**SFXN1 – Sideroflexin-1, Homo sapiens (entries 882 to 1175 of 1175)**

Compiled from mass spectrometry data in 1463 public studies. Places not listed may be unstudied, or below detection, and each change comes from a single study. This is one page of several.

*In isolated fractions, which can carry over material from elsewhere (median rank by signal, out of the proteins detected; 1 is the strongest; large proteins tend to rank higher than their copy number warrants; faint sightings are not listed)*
HEK293 cells, soluble fraction: no. 290 of 4300 (1 study)
ARH-77 cells, cell surface: no. 230 of 2500 (1 study)
N/TERT keratinocytes, cell surface: no. 240 of 2800 (1 study)
apoptotic bodies, extracellular vesicles: no. 220 of 2200 (1 study)
HEK293 cells, nucleoplasm: no. 280 of 3400 (1 study)
angular gyrus, sarkosyl-insoluble fraction: no. 410 of 7500 (1 study)
T128 cells, cell surface: no. 250 of 2800 (1 study)
SK-BR-3 cells, membranes: no. 240 of 2500 (1 study)
16HBE14o- cells, microvesicles: no. 300 of 3800 (1 study)
HEK293T cells, mitoribosomes: no. 120 of 580 (1 study)
NLF cells, plasma membrane: no. 320 of 4300 (1 study)
liver, low-speed pellet: no. 300 of 3600 (1 study)
pancreatic cancer cell lines, nucleus: no. 270 of 2800 (1 study)
pancreatic stellate cells, cell surface: no. 220 of 1800 (1 study)
myeloma plasma cells, cell surface: no. 240 of 2000 (1 study)
BEAS-2B cells, cytoplasm: no. 330 of 3800 (1 study)
KOPN-8 cells, cell surface: no. 250 of 2100 (1 study)
L363 cells, cell surface: no. 300 of 3000 (1 study)
fibroblasts, mitochondria: no. 270 of 2300 (1 study)
Jurkat cells, nucleus: no. 250 of 1900 (1 study)
MDA-MB-231 cells, membranes: no. 380 of 4300 (1 study)
fetal cortex cerebroids, soluble ECM fraction: no. 310 of 2800 (1 study)
SH-SY5Y cells, cell surface: no. 290 of 2300 (1 study)
brain, extracellular matrix: no. 210 of 1200 (1 study)
NCCIT cells, membranes: no. 350 of 3400 (1 study)
MIA PaCa-2 cells, cell surface: no. 220 of 1300 (1 study)
MCF7 cells, nucleus: no. 190 of 980 (1 study)
PANC-1 cells, cell surface: no. 240 of 1400 (1 study)
P493-6 cells, membranes: no. 340 of 2700 (1 study)
MM.1S cells, cell surface: no. 350 of 2900 (1 study)
middle frontal gyrus, membranes: no. 270 of 1700 (1 study)
HCT116 cells, nucleus: no. 420 of 4100 (2 studies, 360 to 490)
B-ALL cell lines, cell surface: no. 180 of 750 (1 study)
retinal pigment epithelium, mitochondria-enriched fraction: no. 450 of 4100 (1 study)
K562 cells, mitochondria soluble fraction: no. 330 of 2200 (1 study)
engineered vascular tissue, soluble extract: no. 640 of 8100 (1 study)
substantia nigra, neuromelanin granules: no. 300 of 1800 (1 study)
IMR-90 cells, insoluble fraction: no. 630 of 7300 (1 study)
HEK293T cells, FUS droplets: no. 370 of 2400 (1 study)
PC-3 cells, membranes: no. 530 of 4600 (1 study)
substantia nigra pars compacta, neuromelanin granules: no. 270 of 1200 (1 study)
TOM-1 cells, cell surface: no. 380 of 2300 (1 study)
HEK293 cells, polysome fractions 9-10: no. 430 of 2900 (1 study)
MIA PaCa-2 cells, membranes: no. 380 of 2300 (1 study)
MRC-5 cells, membranes: no. 430 of 2800 (1 study)
spinal cord, synaptoneurosomes: no. 620 of 5500 (1 study)
kidney tubulointerstitium, extracellular matrix-enriched fraction: no. 330 of 1500 (1 study)
NGP cells, plasma membrane: no. 620 of 5500 (1 study)
brain white matter, myelin: no. 570 of 4600 (1 study)
K562 cells, lysosomes: no. 520 of 3700 (1 study)
HEK293T cells, lysosomes: no. 460 of 2700 (1 study)
HCT116 cells, cytoplasm: no. 460 of 2700 (1 study)
pancreatic cancer cell lines, cell surface: no. 540 of 3600 (1 study)
kidney organoids, extracellular matrix: no. 540 of 3500 (1 study)
MCF-7 cells, extracellular vesicles: no. 420 of 2100 (1 study)
engineered vascular tissue, ECM-enriched extract (guanidine): no. 810 of 7800 (1 study)
cerebral cortex, sarkosyl-insoluble fraction: no. 390 of 1800 (1 study)
DOK cells, migrasomes: no. 440 of 2300 (1 study)
RPE1 cells, chromatin: no. 620 of 4600 (1 study)
NBL-S cells, plasma membrane: no. 640 of 4800 (1 study)
fibroblasts, mitochondria-enriched membranes: no. 520 of 3100 (1 study)
BV-173 cells, cell surface: no. 480 of 2500 (1 study)
KE-37 cells, centrosomes: no. 530 of 3000 (1 study)
cerebral cortex, synaptoneurosomes: no. 720 of 5400 (1 study)
liver, RIPA-soluble fraction: no. 460 of 2200 (1 study)
iPSC-derived cardiac fibroblast matrix, decellularized extracellular matrix: no. 750 of 5700 (1 study)
BEL-1 cells, cell surface: no. 480 of 2300 (1 study)
myoblasts, membranes: no. 580 of 3000 (1 study)
foreskin fibroblasts, cytoplasm: no. 830 of 5900 (1 study)
MOLM-13 cells, mitochondria: no. 500 of 2100 (1 study)
vascular smooth muscle cells, extracellular vesicles: no. 680 of 3900 (1 study)
dermal fibroblasts, extracellular matrix: no. 410 of 1400 (1 study)
U2OS cells, microtubule-enriched residue: no. 600 of 2800 (1 study)
iPSC-derived cortical neurons, insoluble fraction: no. 640 of 3200 (1 study)
cerebral cortex, microvessels: no. 890 of 6100 (1 study)
RS4;11 cells, cell surface: no. 590 of 2600 (1 study)
C-33 A cells, cytoplasm: no. 560 of 2300 (1 study)
SUP-B15 cells, cell surface: no. 580 of 2300 (1 study)
HEK293F cells, cytoplasm: no. 940 of 5700 (1 study)
SEM cells, cell surface: no. 610 of 2400 (1 study)
iPSC-derived motor neurons, synaptosomes: no. 730 of 3300 (1 study)
MDA-MB-231 cells, nucleus: no. 900 of 4600 (1 study)
PC-3 cells, extracellular vesicles: no. 790 of 3600 (1 study)
EBV B lymphoblastoid cells, cell surface: no. 690 of 2700 (1 study)
K562 cells, NP-40-soluble fraction: no. 990 of 5400 (1 study)
16HBE14o- cells, microvesicles (Homo sapiens with Mycobacteroides abscessus): no. 910 of 4500 (1 study)
retina, RIPA buffer extract: no. 920 of 4600 (1 study)
Jurkat cells, extracellular vesicles: no. 920 of 4600 (1 study)
fetal cortex cerebroids, cellular CHAPS-soluble fraction: no. 720 of 2700 (1 study)
NB-EBC1 cells, plasma membrane: no. 1000 of 5000 (1 study)
metastatic melanoma tissue, extracellular vesicles: no. 1100 of 6000 (1 study)
HEK293T cells, REEP5-positive ER membrane vesicles: no. 890 of 3700 (1 study)
fibroblasts, organelles: no. 1200 of 6700 (1 study)
plasma cells, cell surface: no. 920 of 3500 (1 study)
HEK293F cells, nucleus: no. 1200 of 5100 (1 study)
H1299 cells, nuclear inclusions: no. 960 of 3300 (1 study)
HEK293 cells, chromatin: no. 1100 of 4500 (1 study)
fibroblasts, organelles (Homo sapiens with Murine respirovirus): no. 1400 of 6700 (1 study)
HEK293T cells, microsomes: no. 1300 of 5600 (1 study)
Huh7 cells, cytoplasm: no. 1500 of 5700 (1 study)
fibroblasts, nucleus: no. 1700 of 6600 (1 study)
fibroblasts, nucleus (Homo sapiens with Murine respirovirus): no. 1800 of 6600 (1 study)

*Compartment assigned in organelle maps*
mitochondrion: U2OS cells, NCI-H1568 cells, NCI-H1975 cells, NCI-H2009 cells, NCI-H727 cells, Flp-In 293 cells, MRC-5 cells, fibroblasts, HFFF2 cells, liver, HEK293 cells, SGBS adipocytes, THP-1 cells, iNeurons, iPSC-CMs, CFBE41o- cells, A549 cells

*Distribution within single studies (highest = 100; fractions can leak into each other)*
fractions of HEK293 cells: plasma membrane 100, crude membranes 47, whole 40, cytosol 4
SUM185PE cells 100, HCC1937 cells 80, MDA-MB-231 cells 60, HCC2157 cells 60, down to MDA-MB-468 cells 51
hepatocytes 100, Kupffer cells 24, hepatic stellate cells 11, liver sinusoidal endothelial cells 7
HT-29 cells 100, RKO cells 55, induced pluripotent stem cells 47
Caki-2 cells 100, ECRF24 cells 57, ACHN cells 47, A-498 cells 45, down to Caki-1 cells 36
KOPN-8 cells cell surface 100, TOM-1 cells cell surface 75, BV-173 cells cell surface 51, BEL-1 cells cell surface 45, down to REH cells cell surface 25
HL-60 cells 100, KG-1a cells 90, KG-1 cells 83, PLB-985 cells 73, down to ME-1 cells 1
SK-MEL-3 cells 100, SK-MEL-1 cells 60, SH-4 cells 54, A375 cells 40, down to G-361 cells 35
TMD5 cells 100, TALL-104 cells 88, COG-LL-355h cells 58, COG-LL-402h cells 48, down to MHH-CALL-4 cells 14
TT cells 100, SU.86.86 cells 88, KYSE-270 cells 87, COR-L24 cells 7
fractions of trophectoderm stem cells: nanovesicles 100, whole 29, extracellular vesicles 5
SNU-182 cells 100, HuH-6 cells 59, SNU-387 cells 56, HepG2 cells 53, down to Hep3B cells 28
MCF7 cells 100, BLM cells 89, K562 cells 87, Jurkat cells 80, down to A431 cells 26
Panc 10.05 cells 100, AsPC-1 cells 76, HPAC cells 65, MIA PaCa-2 cells 59, down to SW1990 cells 25
SNU-182 cells 100, PH5CM-LTb1 cells 60, Huh-6 cells 59, SNU-387 cells 56, down to Hep3B cells 28
astrocytes 100, GIN28 cells 92, GIN8 cells 66, GIN31 cells 33
astrocytes membranes 100, GIN28 cells membranes 92, GIN8 cells membranes 83, GIN31 cells membranes 30
CaOV3 cells 100, OVSAHO cells 74, A2780 cells 56, JHOC-5 cells 50, down to SK-OV-3 cells 32
bone marrow reticulocytes 100
MCF-12F cells mitochondria 100, MDA-MB-231 cells mitochondria 99, T47D cells mitochondria 39
K562 cells 100, NOMO-1 cells 82, MOLM-16 cells 33
MCF10A cells 100, MDA-MB-231 cells 32, BT-549 cells 28
terminal ileum 100, proximal colon 46, distal colon 46
fractions of HEK293T cells: REEP5-positive ER membrane vesicles 100, whole 53, microsomes 36
fractions of HEK293T cells: whole 100, SEC61b-positive ER membrane vesicles 52, microsomes 45
fractions of MDA-MB-231 cells: motile vesicles 100, blebbisomes 96, large extracellular vesicles 29, small extracellular vesicles 1

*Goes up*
human 22Rv1 prostate cancer cells; PeS-9 (4 µM, 48 h) vs DMSO vehicle: 1.5× (n=3)
adrenal gland tissue from children; adrenocortical tumour vs normal adrenal tissue: 2.1× (n=32)
primary B cells isolated from human peripheral blood and cultured; EBV infection (4 days) vs uninfected: 1.3× (n=3)
primary B cells isolated from human peripheral blood and cultured; EBV infection (7 days) vs uninfected: 1.5× (n=3)
primary B cells isolated from human peripheral blood and cultured; EBV infection (14 days) vs uninfected: 1.7× (n=3)
primary B cells isolated from human peripheral blood and cultured; EBV infection (28 days) vs uninfected: 1.6× (n=3)
sorted CD14++CD16- classical blood monocytes of adults; ARDS vs healthy control: 3.8× (n=4)
human bone marrow-derived mesenchymal stromal cells expanded in culture; adipogenic differentiation (14 days) vs undifferentiated: 2× (n=5)
surgically resected breast tissue from patients with triple-negative breast cancer; triple-negative breast tumor vs matched adjacent non-tumor tissue: 1.6× (n=9)
human cerebral organoids derived from stem cells; day 25 vs day 0 of differentiation: 1.4× (n=4)
human cerebral organoids derived from stem cells; day 43 vs day 0 of differentiation: 1.4× (n=4)
human cerebral organoids derived from stem cells; day 70 vs day 0 of differentiation: 1.5× (n=4)
human cerebral organoids derived from stem cells; day 120 vs day 0 of differentiation: 1.6× (n=4)
10-week cortical organoids differentiated from human induced pluripotent stem cells vs human induced pluripotent stem cells (UCLiOO017-A-1 line); cortical organoids (IDMA medium) vs undifferentiated iPSCs: 5.6× (n=3)
10-week cortical organoids differentiated from human induced pluripotent stem cells vs human induced pluripotent stem cells (UCLiOO017-A-1 line); cortical organoids (BrainPhys medium) vs undifferentiated iPSCs: 6.8× (n=3)
normal human dermal fibroblasts cultured in vitro; conversion into adipocyte-like cells vs non-converted fibroblasts: 2.2× (n=6)
human neocortex-derived neuroepithelial stem cell cultures; 30 days of differentiation vs undifferentiated stem cells: 1.8× (n=3)
human neocortex-derived neuroepithelial stem cell cultures; 60 days of differentiation vs undifferentiated stem cells: 2.7× (n=3)
human neocortex-derived neuroepithelial stem cell cultures; 90 days of differentiation vs undifferentiated stem cells: 2.6× (n=3)
human neocortex-derived neuroepithelial stem cell cultures; 120 days of differentiation vs undifferentiated stem cells: 2× (n=2)
adipocytes differentiated in culture from stromal vascular fraction cells of human subcutaneous adipose tissue; rosiglitazone vs solvent control: 1.6× (n=7)
embryoid bodies differentiated from human hi12 iPSCs vs human hi12 induced pluripotent stem cells; embryoid bodies vs iPSCs: 1.5× (n=3)
human gingival fibroblasts cultured in vitro; HSV-1 infection 48 h vs 0 h: 1.5× (n=3)
human gingival fibroblasts cultured in vitro; HSV-1 infection 72 h vs 0 h: 1.6× (n=3)
human induced pluripotent stem cells undergoing hepatogenic differentiation; day 12 of hepatogenic differentiation vs day 0 undifferentiated: 1.8× (n=4)
human induced pluripotent stem cells undergoing hepatogenic differentiation; day 12 of HC3X differentiation vs day 0 undifferentiated: 2.3× (n=4)
human induced pluripotent stem cells undergoing hepatogenic differentiation; day 20 of HC3X differentiation vs day 0 undifferentiated: 3.4× (n=4)
human HFF-1 foreskin fibroblasts; HCMV infection (72 h) vs mock, in wild-type cells: 1.6× (n=4)
human HT-1080 fibrosarcoma cells; miR-940 overexpression vs control pre-miR transfection: 1.6× (n=4)
human Huh7 hepatoma cells; MERS-CoV infection (24 h) vs mock: 1.4× (n=3)
NP-40-insoluble fraction of human IMR90 lung fibroblasts; replicative senescent vs proliferative, both ATP-supplemented: 1.5× (n=4)
induced hepatocytes differentiated from human iPSCs in culture vs human induced pluripotent stem cells; induced hepatocytes vs iPSCs, both control: 3.4× (n=5)
human hiPSC-derived Ngn2-induced neurons vs human hiPSCs; Ngn2-induced neurons (18 days) vs hiPSCs: 2.9× (n=2)
human iPSC-derived NGN2-induced glutamatergic neurons; differentiation time point 10 vs time point 1: 2.2× (n=2)
H9 human embryonic stem cells differentiating into induced neurons by NGN2 induction; day 4 vs day 0 of neuronal differentiation: 1.4× (n=2)
H9 human embryonic stem cells differentiating into induced neurons by NGN2 induction; day 6 vs day 0 of neuronal differentiation: 1.6× (n=2)
H9 human embryonic stem cells differentiating into induced neurons by NGN2 induction; day 8 vs day 0 of neuronal differentiation: 1.7× (n=2)
H9 human embryonic stem cells differentiating into induced neurons by NGN2 induction; day 10 vs day 0 of neuronal differentiation: 1.9× (n=2)
H9 human embryonic stem cells differentiating into induced neurons by NGN2 induction; day 12 vs day 0 of neuronal differentiation: 1.9× (n=2)
human iPSC-derived NGN2-induced glial-free excitatory neurons (igNeurons) differentiated from iPSCs; 9 days of differentiation vs undifferentiated iPSCs: 2.8× (n=3)
human iPSC-derived NGN2-induced glial-free excitatory neurons (igNeurons) differentiated from iPSCs; day 40 neurons vs undifferentiated iPSCs: 5× (n=3)
human iPSC-derived cells carrying doxycycline-inducible NGN2, cultured feeder-free; day 7 of neuronal induction vs undifferentiated iPSCs: 1.8× (n=3)
human iPSC-derived cells carrying doxycycline-inducible NGN2, cultured feeder-free; day 14 of neuronal induction vs undifferentiated iPSCs: 2.5× (n=3)
infrarenal abdominal aorta tissue from human adults; aneurysm tissue without thrombus vs control aorta: 5× (n=5)
human iPSC-derived cardiomyocytes; day 60 vs day 5 of maturation, wild type: 2.1× (n=3)
human induced pluripotent stem cells differentiated into keratinocytes in culture; day 17 of differentiation vs day 0: 2.1× (n=5)
human KOLF2.1J iPSCs differentiated into neurons in culture; day 7 of neuronal differentiation vs undifferentiated iPSCs: 2.3× (n=5)
human KOLF2.1J iPSCs differentiated into neurons in culture; day 10 of neuronal differentiation vs undifferentiated iPSCs: 2.2× (n=5)
human KOLF2.1J iPSCs differentiated into neurons in culture; day 14 of neuronal differentiation vs undifferentiated iPSCs: 2.3× (n=5)
human KOLF2.1J iPSCs differentiated into neurons in culture; day 21 of neuronal differentiation vs undifferentiated iPSCs: 2.4× (n=5)
human KOLF2.1J iPSCs differentiated into neurons in culture; day 28 of neuronal differentiation vs undifferentiated iPSCs: 2.7× (n=5)
human NGN3-inducible iPSC-derived neurons (NGN3m line) differentiated in culture; day 3 vs day 0 of doxycycline-induced NGN3 differentiation: 1.9× (n=3)
human NGN3-inducible iPSC-derived neurons (NGN3m line) differentiated in culture; day 5 vs day 0 of doxycycline-induced NGN3 differentiation: 2.3× (n=3)
human Ff-I01 iPSCs differentiated into hepatocyte-like cells in 2D culture; day 4 of differentiation vs day 0 iPSCs: 1.5× (n=2)
human Ff-I01 iPSCs differentiated into hepatocyte-like cells in 2D culture; day 7 of differentiation vs day 0 iPSCs: 2× (n=3)
human Ff-I01 iPSCs differentiated into hepatocyte-like cells in 2D culture; day 9 of differentiation vs day 0 iPSCs: 1.8× (n=3)
human Ff-I01 iPSCs differentiated into hepatocyte-like cells in 2D culture; day 11 of differentiation vs day 0 iPSCs: 1.9× (n=3); this study has 3 more such comparisons
human K562 cells with SNORD127 gene inactivated; PMA vs untreated, in SNORD127-inactivated cells: 1.6× (n=3)
human K562 cells with SNORD98 gene inactivated; PMA vs untreated, in SNORD98-inactivated cells: 1.6× (n=4)
human K562 cells with SNORD91A gene inactivated; PMA vs untreated, in SNORD91A-inactivated cells: 1.6× (n=4)
human K562 chronic myeloid leukemia cells and their imatinib-resistant derivative ImR; imatinib-resistant ImR vs parental K562, both drug-free: 1.9× (n=4)
fresh-frozen tumour tissue from patients with liver or bile duct cancers; hepatocellular carcinoma vs intrahepatic cholangiocarcinoma on normal liver: 2.7× (n=6)
human LNCaP cells; compound T (48 h) vs DMSO: 1.6× (n=3)
lung tissue of non-small cell lung cancer patients; lung tumor vs normal tumor-adjacent tissue: 1.6× (n=25)
human MCF7 breast cancer cells; tamoxifen-resistant (TAMR) vs parental, both serum-starved and unstimulated: 1.8× (n=3)
human MDA-MB-231 breast cancer cells; FBL siRNA vs control siRNA (72 h): 1.6× (n=5)
3D neural stem cell spheroids derived from human SBAD2 iPSCs by neural induction vs human SBAD2 induced pluripotent stem cells; day 21 neural stem cells vs day 0 iPSCs: 2.1× (n=5)
formalin-fixed paraffin-embedded pancreas tissue from people; acinar cell carcinoma vs normal: 2× (n=9)
pancreatic cells differentiated in vitro from human embryonic stem cell line HUES8; day 59 duct-like organoids vs day 13 pancreatic progenitors: 1.6× (n=3)
human PaTu-8902 pancreatic cancer cells; 5 uM brequinar (7 days) vs DMSO: 1.4× (n=3)
human ReNcell neural stem cells differentiated into neurons; day 8 vs day 0 of neuronal induction, 2D culture: 1.6× (n=2)
human ReNcell neural stem cells differentiated into neurons; day 18 vs day 0 of neuronal induction, 2D culture: 2× (n=2)
human ReNcell neural stem cells differentiated into neurons; day 3 vs day 0 of neuronal induction, 3D culture: 1.6× (n=2)
human ReNcell neural stem cells differentiated into neurons; day 8 vs day 0 of neuronal induction, 3D culture: 2× (n=2)
human ReNcell neural stem cells differentiated into neurons; day 18 vs day 0 of neuronal induction, 3D culture: 2.1× (n=2)
in vitro differentiated human SGBS adipocytes; 10 µM TBBPA vs DMSO (8 days): 1.7× (n=4)
human SH-SY5Y neuroblastoma cells; retinoic acid in 10% FBS for 6 days vs undifferentiated: 2.5× (n=3)
human SH-SY5Y neuroblastoma cells; retinoic acid then retinoic acid plus TPA in 10% FBS for 6 days vs undifferentiated: 1.7× (n=3)
human SH-SY5Y neuroblastoma cells; retinoic acid in 3% FBS for 6 days vs undifferentiated: 1.8× (n=3)
human SH-SY5Y neuroblastoma cells; retinoic acid then retinoic acid plus TPA in 3% FBS for 6 days vs undifferentiated: 1.6× (n=3)
patient-derived SU-DIPGXIII diffuse midline glioma cells; FB23-2 (8 µM, 24 h) vs DMSO: 2.7× (n=3)
human SW620 colorectal cancer cells; oxaliplatin vs untreated, both with OGT knockdown: 2.2× (n=3)
in vitro stimulated primary human T cells; chronic vs acute stimulation at day 8: 2.3× (n=3)
human THP-1 cells; Semliki Forest virus infection vs mock: 1.6× (n=4)
PMA-differentiated human THP-1 macrophages; MVA infection (12 h) vs mock-infected (12 h): 1.4× (n=2)
human naive pluripotent stem cells differentiated in 2D culture toward trophectoderm; 2% DMSO vs N2B27 medium without DMSO: 2.6×
human U-2 OS osteosarcoma cells; CPSF6 knockdown vs non-silencing control, both at 37 °C: 2× (n=4)
human U-2 OS osteosarcoma cells; CPSF6 knockdown vs non-silencing control, both at 32 °C: 1.7× (n=4)
human U-2 OS osteosarcoma cells; CPSF6 knockdown vs non-silencing control, both at 39 °C: 1.9× (n=4)
human U937 promonocytic cells; DON vs untreated: 1.4× (n=3)
human U937 promonocytic cells; DON plus prostratin vs untreated: 1.5× (n=3)

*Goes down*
human acute myeloid leukaemia cells; TGS1 knockdown vs control shRNA: 1.5× (n=3)
human BT-549 breast cancer cells vs human MCF-10A breast epithelial cells; BT-549 triple-negative breast cancer cells vs non-tumorigenic MCF-10A cells: 3.5× (n=9)
engineered cardiac microtissues from human embryonic stem cell-derived cardiomyocytes and fibroblasts; hESC-macrophage engraftment vs no macrophages, day 3: 1.7× (n=7)
human HCT116 colorectal cancer cells; BRG1 knockout after 8 months vs early time point: 1.6× (n=2)
human HEK293 cells grown on glucose medium; Orf9b expression vs mock, in TOM70 knockdown cells: 2× (n=4)
human HEK293 cells grown on galactose medium; HA-tagged Orf9b expression vs mock, in wild-type cells: 1.8× (n=4)
human HEK293 cells grown on galactose medium; HA-tagged Orf9b expression vs mock, in TOM70 knockdown cells: 1.7× (n=4)
human HEK293T cells; MG132 vs DMSO in complete medium: 2× (n=4)
human HEK293T cells; MG132 vs DMSO in cysteine-free medium: 1.9× (n=4)
human HEK293T cells; MLN4924 vs DMSO in cysteine-free medium: 1.6× (n=4)
immature hepatocytes (day 16 of differentiation) derived from human embryonic stem cells; HNF4A DNA-binding domain deletion vs wild type, at day 16: 1.6× (n=4)
human Hs578T breast cancer cells; CD44 siRNA knockdown vs control: 1.3× (n=3)
human HT-29 colorectal adenocarcinoma cells; 25 µM mitragynine (24 h) vs DMSO vehicle: 2.6× (n=5)
human HT-29 colorectal adenocarcinoma cells; 50 µM mitragynine (24 h) vs DMSO vehicle: 2× (n=5)
human induced pluripotent stem cells differentiated into keratinocytes in culture; passage 0 vs day 17 of differentiation: 1.5× (n=5)
lysosomes isolated by Lyso-IP from human K562 CRISPRi cells (total lysosomal extract); MYLIP knockdown vs non-targeting control: 1.4× (n=3)
adjacent non-tumour kidney tissue from patients with chromophobe renal cell carcinoma; chromophobe renal cell carcinoma tumour vs adjacent healthy kidney tissue: 1.9× (n=10)
formalin-fixed paraffin-embedded kidney explant tissue from humans; diabetic kidney disease vs non-diseased kidney: 1.7× (n=5)
kidney organoids differentiated from human induced pluripotent stem cells; day 34 vs day 22 of differentiation: 1.7× (n=3)
liver tissue from patients with hepatocellular carcinoma; hepatocellular carcinoma tumor vs adjacent non-tumor tissue: 2.2× (n=124)
liver tissue of hepatocellular carcinoma patients; hepatocellular carcinoma tumor vs matched adjacent non-tumor tissue: 1.5× (n=8)
formalin-fixed paraffin-embedded liver tissue from patients with hepatocellular carcinoma; lymphocyte-rich hepatocellular carcinoma vs adjacent normal tissue: 1.9× (n=13)
RIPA-soluble protein fraction of human liver tissue; severe alcohol-related hepatitis vs healthy liver: 2× (n=11)
RIPA-soluble protein fraction of human liver tissue; alcohol-related cirrhosis vs healthy liver: 1.8× (n=11)
RIPA-insoluble protein fraction of human liver tissue; severe alcohol-related hepatitis vs healthy liver: 1.8× (n=11)
membrane proteins from human lung adenocarcinoma cell lines; CL1-5 cell line vs CL1-0 cell line: 2.2× (n=3)
monocyte-derived myeloid cells from healthy human blood donors vs monocytes from healthy human blood donors; M1 macrophages vs monocytes: 2.3× (n=3)
monocyte-derived myeloid cells from healthy human blood donors vs monocytes from healthy human blood donors; M2 macrophages vs monocytes: 2.3× (n=3)
human MDA-MB-231 breast cancer cells vs human MCF-10A breast epithelial cells; MDA-MB-231 triple-negative breast cancer cells vs non-tumorigenic MCF-10A cells: 3.1× (n=9)
human MIA PaCa-2 pancreatic cancer cells; ERR1 shRNA vs scrambled shRNA: 1.9× (n=3)
human MRC-5 lung fibroblast cells; baicalein vs control, both stimulated with TGF-β1: 1.6× (n=3)
primary human myotubes differentiated in culture from skeletal muscle myoblasts in serum-free medium; IGF1 supplementation vs none, day 3 of differentiation: 1.7× (n=4)
primary human myotubes differentiated in culture from skeletal muscle myoblasts in serum-free medium; IGF1 supplementation vs none, day 5 of differentiation: 1.5× (n=4)
primary human myotubes differentiated in culture from skeletal muscle myoblasts in serum-free medium; IGF1 supplementation vs none, day 7 of differentiation: 1.5× (n=4)
formalin-fixed paraffin-embedded pancreas tissue from people; pancreatoblastoma vs acinar cell carcinoma: 1.8× (n=10)
human RD embryonal rhabdomyosarcoma cells; STAU1 knockdown vs control: 2× (n=3)
human induced pluripotent stem cell-derived retinal pigment epithelium monolayers; 48 h after enzymatic dissociation vs undissociated monolayer: 1.3× (n=3)
human RPE1 cells; TBC1D20 knockout vs wild type: 1.7× (n=3)
sonicate fluid from arthroplasty components removed at revision surgery from people; periprosthetic joint infection vs non-infectious arthroplasty failure: 1.6× (n=24)

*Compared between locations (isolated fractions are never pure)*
Homo sapiens A549 cells; late vs early endosomes, infected without amphotericin B: 1.6× higher (n=3)
Homo sapiens; primary adipocytes vs stromal vascular fraction: 1.5× higher (n=7)
extracellular vesicles isolated by density gradient from postmortem brain tissue of individuals with Alzheimer's disease; density fraction 4 (endo-lysosomal-enriched EVs) vs fraction 1 (plasma membrane-enriched EVs): 2.4× higher (n=8)
extracellular vesicles isolated by density gradient from postmortem brain tissue of individuals with Alzheimer's disease; density fraction 7 (mitochondria-enriched EVs) vs fraction 4 (endo-lysosomal-enriched EVs): 9.3× higher (n=8)
extracellular vesicles isolated by density gradient from postmortem brain tissue of individuals with Alzheimer's disease; density fraction 8 vs fraction 1: 37× higher (n=5)
Homo sapiens CD4+ T cells; membrane/organelle fraction vs cytosol, resting cells: 3.7× higher (n=3)
Homo sapiens; CD8+ T cells vs B cells: 3.7× higher (n=4)
cortical brain tissue of healthy adult humans; isolated cerebral vessels vs bulk cortical tissue: 2.4× lower (n=4)
Homo sapiens cultured cells; nucleus vs cytoplasm in mock-infected cells: 2× lower (n=4)
Homo sapiens; cultured fibroblasts vs cultured keratinocytes: 2.2× lower (n=5)
Homo sapiens foreskin fibroblasts; nuclear vs cytoplasmic fraction, mock-infected: 2.4× lower (n=3)
Homo sapiens; immortalized HCMEC/D3 cells vs primary HBMVEC: 1.9× lower (n=3)
Homo sapiens HEK293 cells; cytosol vs whole cell lysate: 8.8× lower (n=3)
human HEK293T cells expressing cleavable epitope-tagged SEC61b; microsomes vs cell lysate: 2.3× lower (n=3)
Homo sapiens; hepatic stellate cells vs hepatocytes: 7.5× lower (n=3)
Homo sapiens; HT-29 cells vs iPSCs: 2.1× higher (n=3)
Homo sapiens; Huh-7 Lunet hepatoma cells vs HEK293 cells: 2× lower (n=4)
Homo sapiens; hiPS cells vs HEK293 cells, both carrying inducible KRAB-dCas9: 1.8× lower (n=3)
Homo sapiens; KURAMOCHI vs OVSAHO cells: 1.6× lower (n=6)
Homo sapiens; KURAMOCHI vs CAOV3 cells: 2.2× lower (n=6)
Homo sapiens; liver sinusoidal endothelial cells vs hepatocytes: 15× lower (n=3)
Homo sapiens; MCF-7 vs HEK293 cells: 1.6× higher (n=3)
extracellular vesicles from human MDA-MB-231 breast cancer cells; MoVes vs small EVs: 160× higher (n=3)
Homo sapiens; monocytes vs CD8+ T cells: 4.9× lower (n=4)
Homo sapiens; islets vs exocrine tissue, non-pregnant: 2.2× higher (n=6)
Homo sapiens; stroma vs tumor epithelium: 2.5× lower (n=15)
Homo sapiens; PC3 vs 22RV1 cells, both vehicle controls in full medium: 1.5× lower (n=2)
Homo sapiens skeletal muscle; type II vs type I fibers, before training: 1.5× lower (n=12)
Homo sapiens skeletal muscle; type II vs type I fibers, before training: 1.6× lower (n=12)
human SW480 colorectal cancer cells; small membrane-bound remnants vs cell lysate: 3× lower (n=3)
human SW620 colorectal cancer cells; small membrane-bound remnants vs cell lysate: 2.9× lower (n=3)
Homo sapiens trophectoderm stem cells; extruded nanovesicles vs whole cell lysate: 2.8× higher (n=5)
Homo sapiens trophectoderm stem cells; extracellular vesicles vs whole cell lysate: 5.1× lower (n=6)
laser-microdissected formalin-fixed post-mortem human brain tissue; white matter vs cortex in control brain: 2.3× lower (n=3)

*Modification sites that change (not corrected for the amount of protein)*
T227 phosphorylation (Q9H9B4): human BT-474 cells; 10% serum (10 min) vs untreated: 5.1× higher (n=4)